== Chd7 – Chromodomain-helicase-DNA-binding protein 7, Rattus norvegicus [D3ZAP7] ==

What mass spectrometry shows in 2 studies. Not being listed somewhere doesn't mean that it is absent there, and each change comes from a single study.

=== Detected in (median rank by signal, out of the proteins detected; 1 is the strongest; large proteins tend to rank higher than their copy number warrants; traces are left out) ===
heart primordium: rank 1400 of 7200 (1 study)
primitive heart tube: rank 1800 of 7100 (1 study)
INS-1E cells: rank 4600 of 10000 (1 study)

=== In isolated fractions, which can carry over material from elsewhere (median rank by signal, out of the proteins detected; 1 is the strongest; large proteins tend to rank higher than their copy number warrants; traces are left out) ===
INS-1E cells, membranes: rank 2500 of 9300 (1 study)
INS-1E cells, nucleus: rank 2600 of 9300 (1 study)

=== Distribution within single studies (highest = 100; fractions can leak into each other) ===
fractions of INS-1E cells: membranes 100, nucleus 96, whole 39, cytoplasm 9

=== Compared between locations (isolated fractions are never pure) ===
Rattus norvegicus INS-1E cells; cytoplasm vs total lysate: 5.9-fold lower (n=3)
Rattus norvegicus INS-1E cells; membrane fraction vs total lysate: 2-fold higher (n=3)
Rattus norvegicus INS-1E cells; nucleus vs total lysate: 2.3-fold higher (n=3)